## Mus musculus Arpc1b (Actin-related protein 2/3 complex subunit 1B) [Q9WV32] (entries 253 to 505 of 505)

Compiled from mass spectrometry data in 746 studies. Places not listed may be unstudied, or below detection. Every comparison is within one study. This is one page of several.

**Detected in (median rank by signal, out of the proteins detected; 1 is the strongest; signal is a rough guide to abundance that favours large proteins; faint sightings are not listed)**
• GT1-7 cells [rank 1100 of 3700 (1 study)]
• somites [rank 1500 of 7500 (1 study)]
• kidney cortex [rank 760 of 1700 (2 studies, 410 to 1100)]
• pancreatic epithelial cells [rank 1300 of 5400 (1 study)]
• cortico-hippocampal neurons [rank 1100 of 3800 (1 study)]
• back skin [rank 1100 of 3600 (1 study)]
• C2C12 myotubes [rank 1100 of 3700 (4 studies, 460 to 2300)]
• testis [rank 1400 of 5500 (8 studies, middle half 1100 to 1700)]
• kidney tubules [rank 1500 of 6100 (2 studies, 1200 to 1800)]
• granulosa cells [rank 1100 of 3200 (1 study)]
• neural stem cells [rank 1200 of 3600 (4 studies, 380 to 3300)]
• circle of Willis [rank 1300 of 4000 (1 study)]
• hepatocytes [rank 1300 of 3900 (5 studies, 410 to 2300)]
• KPK cells [rank 1200 of 3700 (1 study)]
• muscle-tendon junction [rank 1200 of 3400 (1 study)]
• colon absorptive progenitor cells [rank 870 of 1600 (1 study)]
• retinal progenitor cells [rank 1500 of 4700 (1 study)]
• oocytes [rank 980 of 2000 (5 studies, 620 to 1200)]
• heart left ventricle [rank 1500 of 4600 (4 studies, 1100 to 3100)]
• MIN6 cells [rank 1600 of 5600 (2 studies)]
• KP-1 cells [rank 1300 of 3600 (1 study)]
• colon enterocytes [rank 860 of 1500 (1 study)]
• primary hepatocytes [rank 1600 of 4900 (2 studies, 1200 to 2000)]
• astrocytes [rank 1800 of 6800 (2 studies, 500 to 3200)]
• lens fiber cells [rank 1100 of 2300 (1 study)]
• embryo [rank 1700 of 5400 (2 studies, 790 to 2600)]
• colon crypt stem cells [rank 940 of 1600 (1 study)]
• renal proximal tubule cells [rank 1100 of 2000 (1 study)]
• sperm [rank 1500 of 4200 (3 studies, 1500 to 1800)]
• NSC-34 cells [rank 1900 of 6300 (1 study)]
• right ventricle [rank 1700 of 4900 (3 studies, 1300 to 2100)]
• heart [rank 1600 of 4200 (28 studies, middle half 1300 to 1900)]
• MH22a cells [rank 2100 of 6300 (1 study)]
• muscle [rank 1600 of 3500 (1 study)]
• soleus muscle [rank 2000 of 4900 (4 studies, 1400 to 2500)]
• tail tendon [rank 1400 of 2300 (1 study)]
• skeletal muscle [rank 1700 of 3700 (10 studies, middle half 1400 to 2100)]
• spinal cord stem cell cultures [rank 2000 of 4900 (1 study)]
• cardiomyocytes [rank 2200 of 5800 (2 studies, 1200 to 3100)]
• cerebrospinal fluid [rank 1300 of 2000 (2 studies, 1100 to 1500)]
• left ventricle [rank 2000 of 4900 (4 studies, 1200 to 2500)]
• thalamus [rank 2900 of 8800 (1 study)]
• hippocampal neurons [rank 2600 of 7300 (2 studies, 2300 to 2900)]
• spermatocytes [rank 2600 of 7000 (1 study)]
• quadriceps muscle [rank 2000 of 4200 (2 studies, 1100 to 2900)]
• round spermatids [rank 2300 of 5200 (1 study)]
• head [rank 2400 of 5800 (1 study)]
• spinal cord [rank 1900 of 3400 (4 studies, 1500 to 2600)]
• lens [rank 1800 of 3100 (2 studies, 1600 to 2000)]
• cerebral cortex [rank 2700 of 6800 (7 studies, 1300 to 4100)]
• hippocampus [rank 2500 of 5500 (18 studies, middle half 2000 to 3000)]
• tibialis anterior muscle [rank 1900 of 3000 (1 study)]
• hippocampal graft (Homo sapiens with Mus musculus) [rank 3200 of 7600 (1 study)]
• cortex [rank 3000 of 6700 (1 study)]
• embryonic cerebral cortex [rank 2700 of 5300 (1 study)]
• prefrontal cortex [rank 3000 of 6300 (2 studies, 2900 to 3200)]
• brain [rank 3000 of 6000 (25 studies, middle half 2600 to 3700)]
• embryo head [rank 3500 of 7400 (1 study)]
• brainstem [rank 2900 of 5000 (2 studies, 2200 to 3500)]
• neocortex [rank 3100 of 5100 (1 study)]
• corpus callosum [rank 3100 of 5100 (2 studies, 2400 to 3800)]
• retina [rank 3300 of 5800 (3 studies, 2800 to 3600)]
• cerebellum [rank 3600 of 6600 (5 studies, 1500 to 4500)]
• cortical neurons [rank 3700 of 6900 (1 study)]
• hypothalamus [rank 3600 of 6000 (1 study)]
• striatum [rank 4100 of 6500 (5 studies, 2900 to 4300)]
• primary neurons [rank 5700 of 9200 (1 study)]

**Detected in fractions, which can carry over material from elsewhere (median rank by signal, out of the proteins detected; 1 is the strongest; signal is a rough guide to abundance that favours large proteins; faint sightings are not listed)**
• bone marrow neutrophils, neutrophil extracellular traps [rank 54 of 4600 (1 study)]
• T-cell blasts, T-cell immunological synaptosomes [rank 55 of 3300 (1 study)]
• bone marrow neutrophils, neutrophil extracellular traps (Mus musculus with SFTS virus) [rank 65 of 4200 (1 study)]
• splenic dendritic cells, plasma membrane [rank 46 of 1400 (1 study)]
• embryonic fibroblasts, chromatin gradient fraction 5 [rank 48 of 570 (1 study)]
• bone marrow-derived macrophages, culture medium [rank 72 of 1200 (1 study)]
• T-cell blasts, exosomes [rank 120 of 3100 (1 study)]
• embryonic fibroblasts, chromatin gradient fraction 4 [rank 100 of 1900 (1 study)]
• bone marrow, cytoplasm [rank 210 of 7300 (1 study)]
• induced regulatory T cells, cell surface [rank 140 of 2400 (1 study)]
• bone marrow c-Kit+ cells, culture medium [rank 94 of 1000 (1 study)]
• bone marrow-derived macrophages, extracellular vesicles [rank 93 of 830 (1 study)]
• 4T1 cells, big extracellular vesicles [rank 85 of 620 (1 study)]
• macrophages, ribosomes [rank 150 of 1400 (1 study)]
• 4T1 cells, extracellular vesicles [rank 130 of 1100 (1 study)]
• RAW264.7 cells, phagosomes [rank 210 of 2800 (1 study)]
• C2C12 cells, nucleus [rank 310 of 5800 (1 study)]
• spleen macrophages, culture medium [rank 68 of 280 (1 study)]
• brain endothelial cells, culture medium [rank 190 of 2000 (1 study)]
• pancreatic cancer cell lines, culture medium [rank 110 of 650 (1 study)]
• SCLC cells, extracellular vesicles [rank 220 of 2300 (1 study)]
• T cells, extracellular vesicles [rank 120 of 620 (1 study)]
• dermal microvascular endothelial cells, extracellular vesicles [rank 290 of 3300 (1 study)]
• pancreatic cancer cells, culture medium [rank 280 of 2800 (1 study)]
• 9091 pancreatic cancer cells, culture medium [rank 290 of 2700 (1 study)]
• J774 macrophages, light membranes [rank 320 of 3100 (1 study)]
• brain microvessels, microvascular fragments [rank 550 of 9100 (1 study)]
• 4T1 cells, microvesicles [rank 120 of 460 (1 study)]
• small intestinal epithelial cells, cytosol [rank 410 of 4900 (1 study)]
• cytotoxic T cells, extracellular vesicles [rank 190 of 1100 (2 studies, 82 to 300)]
• 8661 pancreatic cancer cells, culture medium [rank 300 of 2600 (1 study)]
• mesothelial cells, cytosol [rank 390 of 4200 (1 study)]
• MH-S cells, extracellular vesicles [rank 390 of 4300 (1 study)]
• cytotoxic T cells, culture medium [rank 200 of 1000 (1 study)]
• iKras PDAC cells, OOPS organic phase [rank 310 of 2600 (1 study)]
• E0771 LM2 cells, plasma membrane [rank 370 of 3300 (1 study)]
• HCA1 hepatocellular carcinoma cells, extracellular vesicles [rank 150 of 560 (1 study)]
• embryonic fibroblasts, chromatin gradient fraction 3 [rank 210 of 990 (1 study)]
• bone marrow, membranes [rank 620 of 8500 (1 study)]
• gonadal white adipocytes, culture medium [rank 560 of 6900 (1 study)]
• MC38 cells, culture medium [rank 290 of 1800 (1 study)]
• cancer-associated fibroblasts, culture medium [rank 420 of 3400 (1 study)]
• embryonic fibroblasts, membranes [rank 450 of 3700 (1 study)]
• lung, nuclear extract [rank 680 of 7400 (1 study)]
• astrocytes, culture medium [rank 470 of 3400 (1 study)]
• C2C12 cells, cytoplasm [rank 690 of 6900 (1 study)]
• embryonic fibroblasts, cytoplasm [rank 390 of 2000 (1 study)]
• spleen, integral membranes [rank 430 of 2200 (1 study)]
• hepatic stellate cells, cytosol [rank 520 of 3100 (1 study)]
• tail tendon, soluble fraction [rank 480 of 2600 (1 study)]
• small intestinal epithelial cells, membranes [rank 760 of 6400 (1 study)]
• hepatocytes, culture medium [rank 380 of 1400 (1 study)]
• embryonic stem cells, nucleus [rank 880 of 6700 (1 study)]
• splenic dendritic cells, intracellular compartment [rank 430 of 1500 (1 study)]
• lung, extracellular vesicles [rank 700 of 3600 (1 study)]
• stem cells, chromatin [rank 800 of 4600 (1 study)]
• GT1-7 cells, mitochondria [rank 700 of 3400 (1 study)]
• heart, decellularized extracellular matrix [rank 620 of 2600 (1 study)]
• embryonic stem cells, nuclear extract [rank 690 of 3200 (2 studies, 590 to 790)]
• mesothelial cells, membranes [rank 930 of 6000 (1 study)]
• intestinal organoids, mitochondria [rank 630 of 2700 (1 study)]
• hepatic stellate cells, membranes [rank 780 of 3900 (1 study)]
• lung, soluble fraction [rank 560 of 1900 (1 study)]
• lung, insoluble fraction [rank 570 of 2000 (1 study)]
• GT1-7 cells, light organelle pellet [rank 790 of 3500 (1 study)]
• embryonic stem cells, cytosol [rank 780 of 3300 (1 study)]
• iKras PDAC cells, RNA-bound proteins (OOPS interface) [rank 700 of 2600 (1 study)]
• liver, extracellular matrix [rank 730 of 2800 (1 study)]
• bone marrow-derived dendritic cells, phagosomes [rank 670 of 2300 (1 study)]
• liver, cytoplasm [rank 1100 of 6600 (1 study)]
• liver, post-nuclear supernatant [rank 1000 of 3800 (1 study)]
• brain endothelial cells, extracellular vesicles [rank 1200 of 4900 (1 study)]
• primary myoblasts, cytoplasm [rank 1000 of 3800 (1 study)]
• liver, nuclear extract [rank 1400 of 6500 (1 study)]
• pluripotent stem cells, chromatin [rank 1500 of 5600 (1 study)]
• kidney, nuclear extract [rank 2100 of 7200 (1 study)]

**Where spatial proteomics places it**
• actin cytoskeleton [kidney, liver, tibialis anterior muscle]

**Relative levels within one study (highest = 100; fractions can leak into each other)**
• spleen 100, lung 48, heart 35, skeletal muscle 28, down to cerebellum 23
• liver 100, kidney 75, brain 25
• spleen 100, thymus 50, lung 45, kidney 2
• cultured microglia 100, microglia 48, BV-2 cells 42
• liver 100, kidney 89, brain 32
• spleen 100, bone marrow 96, large intestine 58, lung 54, down to brain 6
• sciatic nerve 100, dorsal root ganglion 79, paw skin 62, dorsal spinal cord 20
• fractions of 4T1 cells: blebbisomes 100, large extracellular vesicles 56, 2800 g pellet 50, motile vesicles 38, down to small extracellular vesicles 26

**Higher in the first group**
• adipocyte-derived extracellular vesicles from epididymal white adipose tissue of male C57BL/6J mice, isolated by ultracentrifugation; obese vs lean mice, ultracentrifugation-isolated AdEVs: 3.2x (n=4)
• adipocyte-derived extracellular vesicles from epididymal white adipose tissue of male C57BL/6J mice, isolated by size-exclusion chromatography; obese vs lean mice, SEC-isolated AdEVs: 2x (n=4)
• single pre-implantation mouse embryos; mTOR inhibitor (5 days) vs normal E4.5: 1.9x (n=4)
• bronchoalveolar lavage fluid of mice; LPS (48 h) vs unchallenged, wild type mice: 2.8x
• bronchoalveolar lavage fluid of mice; LPS (48 h) vs unchallenged, mannose receptor knockout mice: 3x
• decellularized extracellular matrix of colon from mice; DSS colitis day 10 vs healthy: 1.5x (n=5)
• decellularized extracellular matrix of colon from mice; DSS colitis day 38 vs healthy: 2.1x (n=5)
• corpus callosum of mice; lysolecithin lesion at 7 dpi vs no injection: 3.8x (n=4)
• corpus callosum of mice; lysolecithin lesion at 14 dpi vs no injection: 4.2x (n=5)
• gastrocnemius muscle of adult male mice; COX10 knockout vs wild type: 1.8x (n=3)
• heart tissue of mice; heterozygous Chchd10 mutant knock-in vs wild type: 2x (n=4)
• heart of young mice; cardiac-specific Cox10 knockout vs wild type: 1.3x (n=5)
• hippocampus of female mice; Tg-SwDI vs wild type, both placebo treated: 1.7x (n=4)
• neutrophils differentiated from mouse Hoxb8 cells for 4 days vs mouse Hoxb8 cell-derived progenitors, before differentiation; day 4 neutrophils vs day 0 progenitors, control cells: 2.6x (n=3)
• kidney of adult mice; unilateral ureteral obstruction vs sham operation: 4.8x (n=5)
• kidney of mice with hepatocyte-specific Uox deletion and control mice; liver-specific Uox knockout vs control: 1.7x (n=6)
• whole lenses of postnatal day 1 C57BL/6J mice; K6W-Ub transgenic vs wild type, at postnatal day 1: 1.6x (n=3)
• whole lenses of postnatal day 30 C57BL/6J mice vs whole lenses of postnatal day 1 C57BL/6J mice; postnatal day 30 vs postnatal day 1, wild type: 1.6x (n=3)
• liver of C57BL/6N-background mice; Apc/Smad4 intestinal cancer cachexia vs wild-type littermates, females: 1.3x (n=2)
• liver of C57BL/6N-background mice; Apc/Smad4 intestinal cancer cachexia vs wild-type littermates, males: 1.4x (n=2)
• liver of BALB/c nude mice; SEKI melanoma xenograft cachexia vs tumour-free controls, females: 1.3x (n=2)
• liver of LAP-tTA/tetO-MYC mice; MYC-driven hepatocellular carcinoma (MYC on) vs normal liver (MYC off): 2.4x (n=9)
• livers of adult female mice after 24 h fasting; hepatocyte Tsc1 knockout with RagA GTP vs wild type: 1.3x (n=4)
• liver of Ldlr-deficient mice; high-fat diet vs regular chow diet, 6 months: 1.9x (n=6)
• cytoplasmic fraction of livers from 3-month-old C57BL/6 mice; hepatocyte-specific Atg7 knockout vs control: 1.8x
• lung tissue of mice; bleomycin vs saline, in Vcan heterozygous mice: 1.6x (n=3)
• oocytes isolated from mouse ovaries; postnatal day 5 vs day 2: 3.4x (n=6)
• oocytes isolated from mouse ovaries; postnatal day 15 vs day 10: 1.6x (n=6)
• right ventricle of mice; Pkp2 conditional knockout vs control: 2.3x (n=5)
• right ventricle of adult mice; high-fat diet, L-NAME and chronic hypoxia vs standard chow diet: 1.7x (n=4)
• right ventricle of adult mice; chronic hypoxia vs standard chow diet (normoxia): 1.5x (n=4)
• right ventricle of adult mice; chronic hypoxia added to high-fat diet and L-NAME vs high-fat diet and L-NAME alone: 1.7x (n=5)
• sorted male germ cells from mouse testis; round spermatids vs late diplotene spermatocytes: 6.9x (n=3)
• skin of mice; skin incision vs sham: 1.9x (n=3)
• back skin of adult mice; imiquimod with vehicle gel vs vehicle gel only: 1.8x (n=6)
• spleen of C57BL/6J mice; 4 weeks vs 1 week of age: 2.3x (n=10)
• tears of adult male mice; corneal abrasion (18 h) vs basal, in Pax6+/- mutant mice: 1.7x (n=5)
• testis of 11-month-old male mice; human aromatase overexpression (AROM+) vs wild type: 3.1x (n=3)
• testis of six-week-old male C57 mice; NHWD870 (4 mg/kg, 3 weeks) vs untreated: 1.4x (n=3)

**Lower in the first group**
• primary B cells from mouse lymph nodes, activated in culture; LPS + IL-4 stimulation vs naive: 1.9x (n=3)
• primary B cells from mouse lymph nodes; activated vs naive: 1.8x (n=3)
• B cells purified from lymph nodes of adult C57BL/6 mice; anti-CD40 + IL-4 (40 h) vs naive: 1.9x (n=3)
• B cells purified from lymph nodes of adult C57BL/6 mice; anti-IgM + anti-CD40 (40 h) vs naive: 1.9x (n=3)
• B cells purified from lymph nodes of adult C57BL/6 mice; anti-IgM + anti-CD40 + IL-4 (40 h) vs naive: 2.3x (n=3)
• B cells purified from lymph nodes of adult C57BL/6 mice; anti-IgM + IL-4 (40 h) vs naive: 2.6x (n=3)
• CD8+ T cells from wild-type mice; CD3/CD28 stimulation for 48 h vs not stimulated, Foxk1 knockout: 2x (n=4)
• cochleae of male BALB/c mice vs cochleae of adult male BALB/c mice; neonatal vs normal-hearing adult: 2.7x (n=3)
• EpCAM+ colonic epithelial cells sorted from distal colon of C57BL/6 mice; wild-type C. rodentium-attached cells (6 dpi) vs uninfected: 1.7x (n=3)
• EpCAM+ colonic epithelial cells sorted from distal colon of C57BL/6 mice; CRM12 C. rodentium-attached cells (6 dpi) vs uninfected: 2x (n=3)
• mouse embryonic fibroblasts and early iPSC colonies during reprogramming with Yamanaka factors; CYLD-deficient vs wild-type, day 4 of reprogramming: 1.5x (n=3)
• mouse embryonic fibroblasts and early iPSC colonies during reprogramming with Yamanaka factors; day 3 vs day 0 of reprogramming, wild-type: 1.6x (n=3)
• mouse E14Tg2a embryonic stem cells; epiblast-like stem cells (72 h) vs 2iL ground state: 1.5x (n=3)
• mouse embryonic stem cell-derived gastruloids; 72 h vs 0 h: 1.8x (n=3)
• mouse embryonic stem cell-derived gastruloids; 120 h vs 0 h: 1.7x (n=3)
• immortalized mouse macrophages with CRISPR MARCKS knockout; LPS (24 h) vs untreated, in MARCKS knockout cells: 1.6x (n=3)
• inguinal white adipose tissue of adult male C57BL/6J mice; high-fat diet-induced obesity vs chow-fed control: 1.5x (n=5)
• intestinal epithelial cells isolated from the colon of mice; wild-type Citrobacter rodentium infection vs uninfected: 1.3x (n=2)
• mitochondria isolated from liver of adult C3H/HeJ mice; DEN-induced tumor vs saline-treated liver: 1.7x (n=8)
• extracellular vesicles from mouse macrophage cultures; Ba-EVs (periodontitis model) vs control EVs: 1.4x (n=3)
• oocyte-like cells (mini-oocytes) induced in culture from mouse embryonic stem cells vs fully grown oocytes collected from ovaries of mice; 4F mini-oocytes (day 21) vs in vivo fully grown oocytes: 1.7x (n=3)
• naive CD4+ T cells purified from spleens of mice; 24 h activation with anti-CD3/CD28 vs resting, young mice: 1.8x (n=3)
• neocortex lysate of CD-1 mice; E15.5 vs E14: 2.1x (n=3)
• sorted male germ cells from mouse testis; zygotene vs leptotene spermatocytes: 2.1x (n=3)

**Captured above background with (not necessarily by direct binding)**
• anti-GFP pull-downs from mouse CAD cells; GFP-Eps8 pull-down vs GFP alone, both untreated: quantified only in Eps8 untreated (n=5)
• anti-GFP pull-downs from mouse CAD cells; GFP-Eps8 pull-down vs GFP alone, both treated with 50 µM CK-666 for 1 h: quantified only in Eps8 CK-666 (n=5)
• anti-HDAC6 pull-downs from mouse fibroblast cells; HDAC6 pull-down in wild-type vs HDAC6 knockout cells, both infected with influenza A virus: 18x (n=3)
• anti-GFP pull-downs from mouse fibroblasts expressing EGFP-tagged bait; EGFP-Fis1 pull-down vs EGFP-OMP25 pull-down: 2x (n=3)
• streptavidin pull-downs from mouse N2a cells stably expressing myc-APEX2-CCNF; APEX2-CCNF biotinylation with biotin-phenol vs without biotin-phenol: quantified only in with biotin-phenol (n=3)
• anti-FLAG pull-downs from conditionally immortalized mouse podocytes (hsMPs) expressing 3XFLAG-tagged protein; 3XFLAG-YAP pull-down vs 3XFLAG-Ruby pull-down: quantified only in YAP bait (n=5)
• anti-FLAG pull-downs from conditionally immortalized mouse podocytes (hsMPs) expressing 3XFLAG-tagged protein; 3XFLAG-TAZ pull-down vs 3XFLAG-Ruby pull-down: quantified only in TAZ bait (n=5)

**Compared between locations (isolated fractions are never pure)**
• Mus musculus 4T1 cells; big EVs vs small EVs: 3.4x higher (n=3)
• extracellular vesicles from mouse 4T1 breast cancer cells; MoVes vs small EVs: 1.6x higher (n=3)
• extracellular vesicles from mouse 4T1 breast cancer cells; MoVes vs large EVs: 1.7x lower (n=3)
• Mus musculus; brain capillary fraction vs whole brain lysate: 4.9x higher (n=4)
• Mus musculus; isolated brain endothelial cells vs full brain tissue: 9.5x higher (n=4)
• Mus musculus; GFP-positive interneurons vs GFP-negative cells, both from sham mice: 1.6x lower (n=6)
• Mus musculus; GFP-positive interneurons vs GFP-negative cells, both sham: 7.9x lower (n=6)
• Mus musculus; dorsal spinal cord vs dorsal root ganglia: 3.9x lower (n=6)
• FACS-sorted cells from mouse embryonic stem cell-derived gastruloids; BFP-positive vs reporter-negative cells: 1.9x higher (n=3)
• FACS-sorted cells from mouse embryonic stem cell-derived gastruloids; RFP-positive vs reporter-negative cells: 1.6x higher (n=3)
• Mus musculus; kidney vs brain: 3x higher (n=2)
• Mus musculus; kidney vs brain: 2.8x higher (n=2)
• Mus musculus nuclear extract; kidney vs liver, ZT4: 1.6x lower (n=3)
• Mus musculus nuclear extract; kidney vs liver, ZT7: 1.8x lower (n=3)
• Mus musculus; abscess vs cortex, 4 days post infection: 4.6x higher (n=3)
• Mus musculus; liver vs brain: 4x higher (n=2)
• Mus musculus; liver vs brain: 3.1x higher (n=2)
• Mus musculus; lung vs kidney: 24x higher (n=3)
• Mus musculus nuclear extract; lung vs liver, ZT7: 1.9x higher (n=3)
• Mus musculus; mesangial cells vs endothelial cells: 1.8x higher (n=5)
• mouse neural stem cells; nucleus vs whole cell input: 1.9x higher (n=4)
• Mus musculus; sorted mast cells vs total peritoneal exudate cells: 2.3x lower (n=6)
• Mus musculus; pDC vs cDC1: 1.5x lower (n=4)
• Mus musculus T-cell blasts; TIS vs parental cell lysate: 10x higher (n=3)
• Mus musculus T-cell blasts; exosomes vs parental cell lysate: 5.3x higher (n=3)
• Mus musculus T-cell blasts; TIS vs parental cell lysate: 9.8x higher (n=3)
• Mus musculus T-cell blasts; exosomes vs parental cell lysate: 3.2x higher (n=3)
• Mus musculus; thymus vs spleen: 2.3x lower (n=3)

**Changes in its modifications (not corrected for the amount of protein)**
• S310 phosphorylation (Q9WV32): mouse 3T3-L1 adipocytes differentiated in culture; antimycin A vs untreated, both insulin-stimulated: 1.6x lower (n=4)
• S310 phosphorylation (Q9WV32): mouse Ba/F3 pro-B cells expressing JAK2 V617F; Ybx1 shRNA knockdown vs non-targeting shRNA: 1.5x lower (n=4)
• S310 phosphorylation (Q9WV32): cortex of 4-6 week-old mice; TrkC D240A;D242A knock-in vs wild type: 1.4x lower (n=4)